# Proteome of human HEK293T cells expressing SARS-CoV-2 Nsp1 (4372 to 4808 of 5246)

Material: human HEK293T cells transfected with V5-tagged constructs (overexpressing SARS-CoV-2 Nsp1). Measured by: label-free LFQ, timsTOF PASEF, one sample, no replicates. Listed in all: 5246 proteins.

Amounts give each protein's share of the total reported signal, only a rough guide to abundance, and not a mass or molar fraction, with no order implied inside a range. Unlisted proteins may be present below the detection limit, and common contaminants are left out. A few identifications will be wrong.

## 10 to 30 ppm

| gene name | protein name |
| --- | --- |
| AACS | Acetoacetyl-CoA synthetase |
| ABHD3 | Phospholipase ABHD3 |
| ACOX3 | Peroxisomal acyl-coenzyme A oxidase 3 |
| ADAM17 | Disintegrin and metalloproteinase domain-containing protein 17 |
| ADAM9 | Disintegrin and metalloproteinase domain-containing protein 9 |
| ADRM1 | Proteasomal ubiquitin receptor ADRM1 |
| AGA | N(4)-(beta-N-acetylglucosaminyl)-L-asparaginase |
| AGAP3 | Arf-GAP with GTPase, ANK repeat and PH domain-containing protein 3 |
| AKT1 | RAC-alpha serine/threonine-protein kinase |
| AKT2 | RAC-beta serine/threonine-protein kinase |
| AKTIP | AKT-interacting protein |
| ALAS1 | 5-aminolevulinate synthase, non-specific, mitochondrial |
| ALDH6A1 | Methylmalonate-semialdehyde/malonate-semialdehyde dehydrogenase [acylating], mitochondrial |
| ALG10/ALG10B | Dol-P-Glc:Glc(2)Man(9)GlcNAc(2)-PP-Dol alpha-1,2-glucosyltransferase |
| ANGEL1 | Protein angel homolog 1 |
| ANGEL2 | Protein angel homolog 2 |
| ANKRD16 | Ankyrin repeat domain-containing protein 16 |
| ANKRD50 | Ankyrin repeat domain-containing protein 50 |
| ANKRD54 | Ankyrin repeat domain-containing protein 54 |
| ANLN | Anillin |
| ANO10 | Anoctamin-10 |
| ANXA3 | Annexin A3 |
| AP1G2 | AP-1 complex subunit gamma-like 2 |
| APBB1 | Amyloid beta precursor protein binding family B member 1 |
| APLP2 | Amyloid beta precursor like protein 2 |
| APPL2 | DCC-interacting protein 13-beta |
| APTX | Aprataxin |
| ARHGAP18 | Rho GTPase-activating protein 18 |
| ARHGEF11 | Rho guanine nucleotide exchange factor 11 |
| ARHGEF16 | Rho guanine nucleotide exchange factor 16 |
| ARHGEF7 | Rho guanine nucleotide exchange factor 7 |
| ARL2BP | ADP-ribosylation factor-like protein 2-binding protein |
| ARNT | Aryl hydrocarbon receptor nuclear translocator |
| ASAP2 | Arf-GAP with SH3 domain, ANK repeat and PH domain-containing protein 2 |
| ATG4A | Cysteine protease ATG4A |
| ATL1 | Atlastin-1 |
| ATPAF2 | ATP synthase mitochondrial F1 complex assembly factor 2 |
| AURKA | Aurora kinase A |
| AXIN1 | Axin-1 |
| B3GAT3 | Galactosylgalactosylxylosylprotein 3-beta-glucuronosyltransferase 3 |
| B4GALT1 | Beta-1,4-galactosyltransferase 1 |
| B4GALT3 | Beta-1,4-galactosyltransferase 3 |
| BAG1 | BAG family molecular chaperone regulator 1 |
| BARGIN/SH3BP1 | Bargin |
| BAX | Apoptosis regulator BAX |
| BICD1 | Protein bicaudal D homolog 1 |
| BLTP3A | Bridge-like lipid transfer protein family member 3A |
| BORCS6 | BLOC-1-related complex subunit 6 |
| BPGM | Bisphosphoglycerate mutase |
| BRAF | Serine/threonine-protein kinase B-raf |
| BRD9 | Bromodomain-containing protein 9 |
| C1GALT1 | Glycoprotein-N-acetylgalactosamine 3-beta-galactosyltransferase 1 |
| C8orf33 | UPF0488 protein C8orf33 |
| CAMKK2 | Calcium/calmodulin-dependent protein kinase kinase 2 |
| CARNMT1 | Carnosine N-methyltransferase |
| CBX4 | E3 SUMO-protein ligase CBX4 |
| CC2D1B | Coiled-coil and C2 domain-containing protein 1B |
| CCDC117 | Coiled-coil domain-containing protein 117 |
| CCDC90B | Coiled-coil domain-containing protein 90B, mitochondrial |
| CCM2 | Cerebral cavernous malformations 2 protein |
| CDC123 | Translation initiation factor eIF2 assembly protein |
| CDC27 | Cell division cycle protein 27 homolog |
| CDC7 | Cell division cycle 7-related protein kinase |
| CDK16 | Cyclin-dependent kinase 16 |
| CDK5RAP2 | CDK5 regulatory subunit-associated protein 2 |
| CECR2 | Chromatin remodeling regulator CECR2 |
| CENPQ | Centromere protein Q |
| CEP128 | Centrosomal protein of 128 kDa |
| CEP192 | Centrosomal protein of 192 kDa |
| CEP55 | Centrosomal protein of 55 kDa |
| CEPT1 | Choline/ethanolaminephosphotransferase 1 |
| CFDP1 | Craniofacial development protein 1 |
| CGN | Cingulin |
| CHTF18 | Chromosome transmission fidelity protein 18 homolog |
| CLCC1 | Chloride channel CLIC-like protein 1 |
| CLK1 | Dual specificity protein kinase CLK1 |
| CLK4 | Dual specificity protein kinase CLK4 |
| CLMN | Calmin |
| CNOT6/CNOT6L | CCR4-NOT transcription complex subunit 6 |
| COX11 | Cytochrome c oxidase assembly protein COX11, mitochondrial |
| CRTC2 | CREB-regulated transcription coactivator 2 |
| CRYZL1 | Quinone oxidoreductase-like protein 1 |
| CTSA | Lysosomal protective protein |
| CTU1 | Cytoplasmic tRNA 2-thiolation protein 1 |
| CYLD | Ubiquitin carboxyl-terminal hydrolase CYLD |
| CYRIB | CYFIP-related Rac1 interactor B |
| DCAF8 | DDB1- and CUL4-associated factor 8 |
| DCTD | Deoxycytidylate deaminase |
| DDB2 | DNA damage-binding protein 2 |
| DDHD1 | Phospholipase DDHD1 |
| DDX28 | Probable ATP-dependent RNA helicase DDX28 |
| DDX59 | Probable ATP-dependent RNA helicase DDX59 |
| DECR2 | Peroxisomal 2,4-dienoyl-CoA reductase [(3E)-enoyl-CoA-producing] |
| DERA | Deoxyribose-phosphate aldolase |
| DIP2A/DIP2C | Disco-interacting protein 2 homolog A |
| DLG3 | Disks large homolog 3 |
| DLG5 | Disks large homolog 5 |
| DLGAP5 | Disks large-associated protein 5 |
| DNAAF2 | Protein kintoun |
| DNAJB12 | DnaJ homolog subfamily B member 12 |
| DNAJC3 | DnaJ homolog subfamily C member 3 |
| DNMBP | Dynamin-binding protein |
| DOCK6 | Dedicator of cytokinesis protein 6 |
| DPP9 | Dipeptidyl peptidase 9 |
| DTD1 | D-aminoacyl-tRNA deacylase 1 |
| ECT2 | Protein ECT2 |
| EFR3A | Protein EFR3 homolog A |
| EGFR | Epidermal growth factor receptor |
| EHD4 | EH domain-containing protein 4 |
| EIF4ENIF1 | Eukaryotic translation initiation factor 4E transporter |
| ELAVL2/ELAVL4 | ELAV-like protein 2 |
| ENDOD1 | Endonuclease domain-containing 1 protein |
| ENOSF1 | Mitochondrial enolase superfamily member 1 |
| ENTR1 | Endosome-associated-trafficking regulator 1 |
| EPHX2 | Bifunctional epoxide hydrolase 2 |
| ERAP1 | Endoplasmic reticulum aminopeptidase 1 |
| ERCC6 | DNA excision repair protein ERCC-6 |
| ERICH1 | Glutamate-rich protein 1 |
| ESRRA | Steroid hormone receptor ERR1 |
| EVI5 | Ecotropic viral integration site 5 protein homolog |
| EXOG | Nuclease EXOG, mitochondrial |
| EXTL3 | Exostosin-like 3 |
| EYA3 | Protein phosphatase EYA3 |
| FADS1 | Acyl-CoA (8-3)-desaturase |
| FADS2 | Acyl-CoA 6-desaturase |
| FARS2 | Phenylalanine--tRNA ligase, mitochondrial |
| FASTKD1 | FAST kinase domain-containing protein 1, mitochondrial |
| FASTKD3 | FAST kinase domain-containing protein 3, mitochondrial |
| FASTKD5 | FAST kinase domain-containing protein 5, mitochondrial |
| FBXO11 | F-box only protein 11 |
| FBXO22 | F-box only protein 22 |
| FBXO28 | F-box only protein 28 |
| FBXW11/BTRC | F-box/WD repeat-containing protein 11 |
| FCHSD2 | F-BAR and double SH3 domains protein 2 |
| FDFT1 | Squalene synthase |
| FIBP | Acidic fibroblast growth factor intracellular-binding protein |
| FIRRM | FIGNL1-interacting regulator of recombination and mitosis |
| FNBP4 | Formin-binding protein 4 |
| GALE | UDP-glucose 4-epimerase |
| GALM | Galactose mutarotase |
| GAN | Gigaxonin |
| GCDH | Glutaryl-CoA dehydrogenase, mitochondrial |
| GFUS | GDP-L-fucose synthase |
| GGA1 | ADP-ribosylation factor-binding protein GGA1 |
| GGCX | Vitamin K-dependent gamma-carboxylase |
| GIT2 | ARF GTPase-activating protein GIT2 |
| GLCE | D-glucuronyl C5-epimerase |
| GPC4 | Glypican-4 |
| GPC6 | Glypican-6 |
| GPCPD1 | Glycerophosphocholine phosphodiesterase GPCPD1 |
| GPR89B/GPR89A | Golgi pH regulator B |
| GPRIN1 | G protein-regulated inducer of neurite outgrowth 1 |
| GPX8 | Probable glutathione peroxidase 8 |
| GSE1 | Genetic suppressor element 1 |
| GTF2H4 | General transcription factor IIH subunit 4 |
| HABP4 | Intracellular hyaluronan-binding protein 4 |
| HAUS3 | HAUS augmin-like complex subunit 3 |
| HDAC3 | Histone deacetylase 3 |
| HECTD3 | E3 ubiquitin-protein ligase HECTD3 |
| HELLS | Lymphoid-specific helicase |
| HIC2 | Hypermethylated in cancer 2 protein |
| HMMR | Hyaluronan mediated motility receptor |
| HOOK3 | Protein Hook homolog 3 |
| HPS5 | BLOC-2 complex member HPS5 |
| HS2ST1 | Heparan sulfate 2-O-sulfotransferase 1 |
| HUS1 | Checkpoint protein HUS1 |
| IAH1 | Isoamyl acetate-hydrolyzing esterase 1 homolog |
| INPP5F | Phosphatidylinositide phosphatase SAC2 |
| IRF2BPL | Probable E3 ubiquitin-protein ligase IRF2BPL |
| IRF3 | Interferon regulatory factor 3 |
| ITGA2 | Integrin alpha-2 |
| ITSN1 | Intersectin-1 |
| JPH1 | Junctophilin-1 |
| KAT2A | Histone acetyltransferase KAT2A |
| KATNB1 | Katanin p80 WD40 repeat-containing subunit B1 |
| KCTD15/KCTD1 | BTB/POZ domain-containing protein KCTD15 |
| KEAP1 | Kelch-like ECH-associated protein 1 |
| KIAA0586 | Protein TALPID3 |
| KIAA1671 | Uncharacterized protein KIAA1671 |
| KIF1C | Kinesin-like protein KIF1C |
| KIF5C | Kinesin heavy chain isoform 5C |
| KIRREL1 | Kin of IRRE-like protein 1 |
| KLHDC4 | Kelch domain-containing protein 4 |
| KRT18 | Keratin, type I cytoskeletal 18 |
| L3MBTL2 | Lethal(3)malignant brain tumor-like protein 2 |
| L3MBTL3 | Lethal(3)malignant brain tumor-like protein 3 |
| LETMD1 | LETM1 domain-containing protein 1 |
| LGALS1 | Galectin-1 |
| LIPT2 | Octanoyl-[acyl-carrier-protein]:protein N-octanoyltransferase LIPT2, mitochondrial |
| LMO7 | LIM domain only protein 7 |
| LRCH3 | DISP complex protein LRCH3 |
| LRIF1 | Ligand-dependent nuclear receptor-interacting factor 1 |
| LRP1 | Prolow-density lipoprotein receptor-related protein 1 |
| LRRC41 | Leucine-rich repeat-containing protein 41 |
| LRRC42 | Leucine-rich repeat-containing protein 42 |
| LRRC8C | Volume-regulated anion channel subunit LRRC8C |
| MAGED2 | Melanoma-associated antigen D2 |
| MAK16 | Protein MAK16 homolog |
| MALSU1 | Mitochondrial assembly of ribosomal large subunit protein 1 |
| MALT1 | Mucosa-associated lymphoid tissue lymphoma translocation protein 1 |
| MAN2A1 | Alpha-mannosidase 2 |
| MANEAL | Glycoprotein endo-alpha-1,2-mannosidase-like protein |
| MAOA | Amine oxidase [flavin-containing] A |
| MAP2K6 | Dual specificity mitogen-activated protein kinase kinase 6 |
| MAP3K20 | Mitogen-activated protein kinase kinase kinase 20 |
| MAPKAPK3 | MAP kinase-activated protein kinase 3 |
| MASTL | Serine/threonine-protein kinase greatwall |
| MBD2 | Methyl-CpG-binding domain protein 2 |
| MCAM | Cell surface glycoprotein MUC18 |
| MCM8 | DNA helicase MCM8 |
| MCRS1 | Microspherule protein 1 |
| MECP2 | Methyl-CpG-binding protein 2 |
| MED11 | Mediator of RNA polymerase II transcription subunit 11 |
| MED12 | Mediator of RNA polymerase II transcription subunit 12 |
| MED13L | Mediator of RNA polymerase II transcription subunit 13-like |
| MED16 | Mediator of RNA polymerase II transcription subunit 16 |
| MED30 | Mediator of RNA polymerase II transcription subunit 30 |
| MED9 | Mediator of RNA polymerase II transcription subunit 9 |
| MELK | Maternal embryonic leucine zipper kinase |
| MEN1 | Menin |
| METTL17 | Ribosome assembly protein METTL17, mitochondrial |
| MFF | Mitochondrial fission factor |
| MFN2 | Mitofusin-2 |
| MGAT1 | Alpha-1,3-mannosyl-glycoprotein 2-beta-N-acetylglucosaminyltransferase |
| MGRN1 | E3 ubiquitin-protein ligase MGRN1 |
| MIDEAS | Mitotic deacetylase-associated SANT domain protein |
| MINDY3 | Ubiquitin carboxyl-terminal hydrolase MINDY-3 |
| MKRN2 | E3 ubiquitin-protein ligase makorin-2 |
| MLF2 | Myeloid leukemia factor 2 |
| MOCOS | Molybdenum cofactor sulfurase |
| MOCS2 | Molybdopterin synthase catalytic subunit |
| MPV17 | Mitochondrial inner membrane protein Mpv17 |
| MRC2 | C-type mannose receptor 2 |
| MRGBP | MRG/MORF4L-binding protein |
| MRPL24 | Large ribosomal subunit protein uL24m |
| MRPL52 | Large ribosomal subunit protein mL52 |
| MRPS33 | Small ribosomal subunit protein mS33 |
| MSL1 | Male-specific lethal 1 homolog |
| MT-ND4 | NADH-ubiquinone oxidoreductase chain 4 |
| MTFR1 | Mitochondrial fission regulator 1 |
| MTMR9 | Myotubularin-related protein 9 |
| MVD | Diphosphomevalonate decarboxylase |
| NDUFB11 | NADH dehydrogenase [ubiquinone] 1 beta subcomplex subunit 11, mitochondrial |
| NDUFB5 | NADH dehydrogenase [ubiquinone] 1 beta subcomplex subunit 5, mitochondrial |
| NDUFS7 | NADH dehydrogenase [ubiquinone] iron-sulfur protein 7, mitochondrial |
| NEK4 | Serine/threonine-protein kinase Nek4 |
| NES | Nestin |
| NFATC1 | Nuclear factor of activated T-cells, cytoplasmic 1 |
| NFIB | Nuclear factor 1 B-type |
| NFIC | Nuclear factor 1 C-type |
| NFRKB | Nuclear factor related to kappa-B-binding protein |
| NID1 | Nidogen-1 |
| NKAP | NF-kappa-B-activating protein |
| NLRX1 | NLR family member X1 |
| NR2C1 | Nuclear receptor subfamily 2 group C member 1 |
| NSD1 | Histone-lysine N-methyltransferase, H3 lysine-36 specific |
| NSD3 | Histone-lysine N-methyltransferase NSD3 |
| NSL1 | Kinetochore-associated protein NSL1 homolog |
| NSMAF | Protein FAN |
| NSMCE1 | Non-structural maintenance of chromosomes element 1 homolog |
| NUCKS1 | Nuclear ubiquitous casein and cyclin-dependent kinase substrate 1 |
| NUDCD3 | NudC domain-containing protein 3 |
| OGDHL | 2-oxoglutarate dehydrogenase-like, mitochondrial |
| OS9 | Protein OS-9 |
| OSCP1 | Protein OSCP1 |
| OSGEPL1 | tRNA N6-adenosine threonylcarbamoyltransferase, mitochondrial |
| OTULIN | Ubiquitin thioesterase otulin |
| PALLD | Palladin |
| PALM2AKAP2 | PALM2-AKAP2 fusion protein |
| PAPOLG | Poly(A) polymerase gamma |
| PCDH7 | Protocadherin-7 |
| PCGF1 | Polycomb group RING finger protein 1 |
| PCIF1 | mRNA (2'-O-methyladenosine-N(6)-)-methyltransferase |
| PDCD2 | Programmed cell death protein 2 |
| PDCD7 | Programmed cell death protein 7 |
| PDK1 | [Pyruvate dehydrogenase (acetyl-transferring)] kinase isozyme 1, mitochondrial |
| PDPK1 | 3-phosphoinositide-dependent protein kinase 1 |
| PDZD8 | PDZ domain-containing protein 8 |
| PGS1 | CDP-diacylglycerol--glycerol-3-phosphate 3-phosphatidyltransferase, mitochondrial |
| PHF12 | PHD finger protein 12 |
| PHKB | Phosphorylase b kinase regulatory subunit beta |
| PI4K2A | Phosphatidylinositol 4-kinase type 2-alpha |
| PIAS1 | E3 SUMO-protein ligase PIAS1 |
| PKMYT1 | Membrane-associated tyrosine- and threonine-specific cdc2-inhibitory kinase |
| PKN1 | Serine/threonine-protein kinase N1 |
| PLEKHA5 | Pleckstrin homology domain-containing family A member 5 |
| PNPLA4 | Patatin-like phospholipase domain-containing protein 4 |
| POLE2 | DNA polymerase epsilon subunit 2 |
| POLG2 | DNA polymerase subunit gamma-2 |
| POMP | Proteasome maturation protein |
| POU2F1 | POU domain, class 2, transcription factor 1 |
| PPFIBP1 | Liprin-beta-1 |
| PPP4R3B | Serine/threonine-protein phosphatase 4 regulatory subunit 3B |
| PRDM10 | PR domain zinc finger protein 10 |
| PRDM2 | PR domain zinc finger protein 2 |
| PRKAA2 | 5'-AMP-activated protein kinase catalytic subunit alpha-2 |
| PRKAR2B | cAMP-dependent protein kinase type II-beta regulatory subunit |
| PRKCD | Protein kinase C delta type |
| PRKD3 | Serine/threonine-protein kinase D3 |
| PTPRG | Receptor-type tyrosine-protein phosphatase gamma |
| PTPRS | Receptor-type tyrosine-protein phosphatase S |
| PUM2 | Pumilio homolog 2 |
| PUS7L | Pseudouridylate synthase PUS7L |
| PYM1 | Partner of Y14 and mago |
| PYURF | Protein preY, mitochondrial |
| QNG1 | Queuosine 5'-phosphate N-glycosylase/hydrolase |
| RAB1A | Ras-related protein Rab-1A |
| RAB23 | Ras-related protein Rab-23 |
| RABGEF1 | Rab5 GDP/GTP exchange factor |
| RADIL | Ras-associating and dilute domain-containing protein |
| RAPGEF6 | Rap guanine nucleotide exchange factor 6 |
| RAVER2 | Ribonucleoprotein PTB-binding 2 |
| RB1 | Retinoblastoma-associated protein |
| RBM33 | RNA-binding protein 33 |
| RBPJ | Recombining binding protein suppressor of hairless |
| RCHY1 | RING finger and CHY zinc finger domain-containing protein 1 |
| RCOR1 | REST corepressor 1 |
| REXO2 | Oligoribonuclease, mitochondrial |
| RILPL1 | RILP-like protein 1 |
| RIOK3 | Serine/threonine-protein kinase RIO3 |
| RIPOR1 | Rho family-interacting cell polarization regulator 1 |
| RNF138 | E3 ubiquitin-protein ligase RNF138 |
| RNF213 | E3 ubiquitin-protein ligase RNF213 |
| RPL13 | Large ribosomal subunit protein eL13 |
| RPS19BP1 | Active regulator of SIRT1 |
| RPUSD4 | Pseudouridylate synthase RPUSD4, mitochondrial |
| RRAGA/RRAGB | Ras-related GTP-binding protein A |
| RRAGC | Ras-related GTP-binding protein C |
| RUSF1 | RUS family member 1 |
| RXRB/RXRA/RXRG | Retinoic acid receptor RXR-beta |
| SALL2 | Sal-like protein 2 |
| SAV1 | Protein salvador homolog 1 |
| SCAP | Sterol regulatory element-binding protein cleavage-activating protein |
| SDSL | Serine dehydratase-like |
| SEC61A2 | Protein transport protein Sec61 subunit alpha isoform 2 |
| SETX | Probable helicase senataxin |
| SFR1 | Swi5-dependent recombination DNA repair protein 1 homolog |
| SIPA1L1 | Signal-induced proliferation-associated 1-like protein 1 |
| SIPA1L3 | Signal-induced proliferation-associated 1-like protein 3 |
| SIRT1 | NAD-dependent protein deacetylase sirtuin-1 |
| SLC25A32 | Solute carrier family 25 member 32 |
| SLC27A3 | Long-chain fatty acid transport protein 3 |
| SLC30A7 | Zinc transporter 7 |
| SLC7A1 | High affinity cationic amino acid transporter 1 |
| SLC9A1 | Sodium/hydrogen exchanger 1 |
| SLX9 | Ribosome biogenesis protein SLX9 homolog |
| SNAP47 | Synaptosomal-associated protein 47 |
| SNX7 | Sorting nexin-7 |
| SP3 | Transcription factor Sp3 |
| SPG7 | Mitochondrial inner membrane m-AAA protease component paraplegin |
| SPOUT1 | 28S rRNA (uridine-N(3))-methyltransferase |
| SRXN1 | Sulfiredoxin-1 |
| SS18L1 | Calcium-responsive transactivator |
| STK38 | Serine/threonine-protein kinase 38 |
| STX6 | Syntaxin-6 |
| SUGCT | Succinyl-CoA:glutarate CoA-transferase |
| SYNJ1 | Synaptojanin-1 |
| TAB3 | TGF-beta-activated kinase 1 and MAP3K7-binding protein 3 |
| TACC1 | Transforming acidic coiled-coil-containing protein 1 |
| TADA1 | Transcriptional adapter 1 |
| TADA3 | Transcriptional adapter 3 |
| TAF1/TAF1L | Transcription initiation factor TFIID subunit 1 |
| TAF9/TAF9B | Transcription initiation factor TFIID subunit 9 |
| TANGO6 | Transport and Golgi organization protein 6 homolog |
| TBC1D5 | TBC1 domain family member 5 |
| TBCC | Tubulin-specific chaperone C |
| TCP11L1 | T-complex protein 11-like protein 1 |
| TEAD1/TEAD3 | Transcriptional enhancer factor TEF-1 |
| TFDP1 | Transcription factor Dp-1 |
| TGS1 | Trimethylguanosine synthase |
| THG1L | Probable tRNA(His) guanylyltransferase |
| TLN2 | Talin-2 |
| TMEM106B | Transmembrane protein 106B |
| TMEM126B | Complex I assembly factor TMEM126B, mitochondrial |
| TMEM161A | Transmembrane protein 161A |
| TMEM68 | DGAT1/2-independent enzyme synthesizing storage lipids |
| TNRC6A | Trinucleotide repeat-containing gene 6A protein |
| TP53I3 | Quinone oxidoreductase PIG3 |
| TPST1 | Protein-tyrosine sulfotransferase 1 |
| TRAPPC12 | Trafficking protein particle complex subunit 12 |
| TRAPPC6B | Trafficking protein particle complex subunit 6B |
| TRAPPC9 | Trafficking protein particle complex subunit 9 |
| TRIM65 | E3 ubiquitin-protein ligase TRIM65 |
| TRIO | Triple functional domain protein |
| TTC7B | Tetratricopeptide repeat protein 7B |
| TTF1 | Transcription termination factor 1 |
| TUBGCP5 | Gamma-tubulin complex component 5 |
| TWNK | Twinkle mtDNA helicase |
| TYMS | Thymidylate synthase |
| UAP1L1 | UDP-N-acetylhexosamine pyrophosphorylase-like protein 1 |
| UBE2E2/UBE2E1/UBE2E3 | Ubiquitin-conjugating enzyme E2 E2 |
| UBE2S | Ubiquitin-conjugating enzyme E2 S |
| UCKL1 | Uridine-cytidine kinase-like 1 |
| UHRF2 | E3 ubiquitin-protein ligase UHRF2 |
| ULBP3 | UL16-binding protein 3 |
| UNG | Uracil-DNA glycosylase |
| UPRT | Uracil phosphoribosyltransferase homolog |
| URGCP | Up-regulator of cell proliferation |
| USP11 | Ubiquitin carboxyl-terminal hydrolase 11 |
| USP42 | Ubiquitin carboxyl-terminal hydrolase 42 |
| USP54 | Ubiquitin carboxyl-terminal hydrolase 54 |
| VIPAS39 | Spermatogenesis-defective protein 39 homolog |
| VPS37A | Vacuolar protein sorting-associated protein 37A |
| VPS37B | Vacuolar protein sorting-associated protein 37B |
| VPS41 | Vacuolar protein sorting-associated protein 41 homolog |
| VPS53 | Vacuolar protein sorting-associated protein 53 homolog |
| VPS54 | Vacuolar protein sorting-associated protein 54 |
| VTI1A | Vesicle transport through interaction with t-SNAREs homolog 1A |
| WDR47 | WD repeat-containing protein 47 |
| WDR62 | WD repeat-containing protein 62 |
| WFS1 | Wolframin |
| WLS | Protein wntless homolog |
| WRN | Bifunctional 3'-5' exonuclease/ATP-dependent helicase WRN |
| WWOX | WW domain-containing oxidoreductase |
| ZBTB10 | Zinc finger and BTB domain-containing protein 10 |
| ZBTB21 | Zinc finger and BTB domain-containing protein 21 |
| ZBTB33 | Transcriptional regulator Kaiso |
| ZBTB39 | Zinc finger and BTB domain-containing protein 39 |
| ZBTB7A | Zinc finger and BTB domain-containing protein 7A |
| ZCCHC7 | Zinc finger CCHC domain-containing protein 7 |
| ZDHHC20 | Palmitoyltransferase ZDHHC20 |
| ZFYVE1 | Zinc finger FYVE domain-containing protein 1 |
| ZGPAT | Zinc finger CCCH-type with G patch domain-containing protein |
| ZHX3 | Zinc fingers and homeoboxes protein 3 |
| ZIC2 | Zinc finger protein ZIC 2 |
| ZKSCAN4 | Zinc finger protein with KRAB and SCAN domains 4 |
| ZNF106 | Zinc finger protein 106 |
| ZNF121 | Zinc finger protein 121 |
| ZNF131 | Zinc finger protein 131 |
| ZNF142 | Zinc finger protein 142 |
| ZNF451 | E3 SUMO-protein ligase ZNF451 |
| ZNF462 | Zinc finger protein 462 |
| ZNF516 | Zinc finger protein 516 |
| ZNF518B | Zinc finger protein 518B |
| ZNF646 | Zinc finger protein 646 |
| ZNF654 | Zinc finger protein 654 |
| ZNF800 | Zinc finger protein 800 |